## Cela2a (Chymotrypsin-like elastase family member 2A) in Mus musculus [P05208]

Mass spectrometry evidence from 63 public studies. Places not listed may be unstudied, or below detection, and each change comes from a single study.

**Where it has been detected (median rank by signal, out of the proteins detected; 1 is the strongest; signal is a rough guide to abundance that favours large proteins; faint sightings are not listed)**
  pancreas [rank 7 of 960 (5 studies, 3 to 32)]
  feces [rank 110 of 990 (1 study)]
  feces (microbial community with Mus musculus) [rank 130 of 680 (3 studies, 110 to 290)]
  feces (Mus musculus with microbial community) [rank 71 of 170 (1 study)]
  ascites [rank 220 of 1500 (2 studies, 200 to 250)]
  pancreatic islets [rank 470 of 5900 (5 studies, 410 to 2100)]
  blood serum [rank 230 of 950 (2 studies, 220 to 240)]
  jejunum [rank 610 of 5400 (3 studies, 140 to 3200)]
  efferent mesenteric lymph [rank 160 of 350 (1 study)]
  afferent mesenteric lymph [rank 180 of 330 (1 study)]
  stomach [rank 990 of 8000 (2 studies, 490 to 1500)]
  blood plasma [rank 350 of 840 (10 studies, middle half 250 to 400)]
  intestine [rank 970 of 6000 (4 studies, 88 to 1800)]
  cecal contents (microbial community with Mus musculus) [rank 610 of 1800 (1 study)]
  urine [rank 590 of 1300 (2 studies, 130 to 1000)]
  colon [rank 940 of 2800 (4 studies, 890 to 4400)]
  spleen [rank 1800 of 8100 (3 studies, 1500 to 3400)]
  cerebrospinal fluid [rank 1100 of 1800 (1 study)]
  pancreatic epithelial cells [rank 1900 of 5400 (1 study)]
  small intestine [rank 2300 of 6900 (1 study)]
  cecum [rank 1800 of 4200 (1 study)]
  synovial fluid [rank 1300 of 2000 (1 study)]
  colon (Mus musculus with Citrobacter rodentium) [rank 2300 of 4700 (1 study)]
  kidney [rank 4400 of 8700 (2 studies, 3200 to 5600)]
  visceral adipose tissue [rank 5200 of 8700 (1 study)]
  brain [rank 6400 of 11000 (1 study)]
  subcutaneous adipose tissue [rank 6000 of 8700 (1 study)]

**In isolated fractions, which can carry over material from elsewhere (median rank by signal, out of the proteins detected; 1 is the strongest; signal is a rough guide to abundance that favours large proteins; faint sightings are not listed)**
  pancreas, soluble fraction [rank 32 of 4000 (1 study)]
  pancreas, extracellular matrix [rank 15 of 200 (1 study)]
  feces, extracellular proteins (Mus musculus with microbial community) [rank 24 of 370 (1 study)]
  pancreas, extracellular matrix-enriched fraction [rank 62 of 1200 (1 study)]
  small intestine, extracellular vesicles [rank 130 of 900 (1 study)]
  pancreas, peptide fraction (molecular weight cut-off filtrate) [rank 100 of 470 (1 study)]
  spleen, integral membranes [rank 270 of 2200 (1 study)]

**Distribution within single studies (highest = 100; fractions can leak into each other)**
  liver 100, kidney 25, brain 19

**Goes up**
  blood plasma of haptoglobin-knockout mice | 5 days after Trypanosoma brucei brucei infection vs before infection, in haptoglobin-knockout mice | 7.4× (n=4)
  blood plasma of haptoglobin-knockout mice | 12 days after Trypanosoma brucei brucei infection vs before infection, in haptoglobin-knockout mice | 7.8× (n=3)
  cerebrospinal fluid of 3-month-old C57BL/6J mice | pexidartinib (PLX3397) microglia depletion vs untreated control | 2.4× (n=9)
  decellularized extracellular matrix of colon from mice | DSS colitis day 10 vs healthy | 3.7× (n=5)
  faeces of mice | 2'-fucosyllactose supplementation vs none, both on a high-fat diet | 7.6× (n=9)
  liver of Ldlr-deficient mice | high-fat diet vs regular chow diet, 6 months | 3.7× (n=6)
  lung tissue of mice | bleomycin-induced fibrosis at day 28 vs healthy day 0 | 2× (n=4)
  24 h urine collections from adult LRP2(fl/fl);apoE-Cre mice | proximal tubule megalin deletion vs Cre-negative control, before cardiac arrest and CPR | 11× (n=2)

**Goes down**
  faeces of mice | high-fat diet vs control diet | 3.7× (n=9)

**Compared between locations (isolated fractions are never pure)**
  Mus musculus | liver vs brain | 5.2× higher (n=2)
  Mus musculus | pDC vs cDC1 | 4.8× lower (n=4)